im:7138260 (Neurobeachin), Danio rerio [E7EZD1]

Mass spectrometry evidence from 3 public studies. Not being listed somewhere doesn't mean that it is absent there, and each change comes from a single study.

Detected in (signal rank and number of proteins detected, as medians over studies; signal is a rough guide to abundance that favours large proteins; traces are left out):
- embryo	#1300 of 7700 (1 study)
- liver	#3300 of 5200 (1 study)
- larva	#3700 of 6000 (1 study)